**carB, Carbamoyl phosphate synthase large chain in Streptococcus pneumoniae [Q97QE4]**

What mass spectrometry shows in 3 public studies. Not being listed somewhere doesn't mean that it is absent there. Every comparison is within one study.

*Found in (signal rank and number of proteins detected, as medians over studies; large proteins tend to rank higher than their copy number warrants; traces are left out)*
• cultured cells [#260 of 1100 (3 studies, 91 to 400)]

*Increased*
• in vivo-mimicking metal medium (IVM-CDM) vs standard CDM — Streptococcus pneumoniae strain BHN100 cultured to exponential phase — 1.8x (n=3)
• in vivo-mimicking metal medium (IVM-CDM) vs standard CDM — Streptococcus pneumoniae strain BHN418 cultured to exponential phase — 2.1x (n=3)
• SPD_0839 overexpression vs empty plasmid control — Streptococcus pneumoniae serotype 2 strain D39 cells — 1.9x (n=3)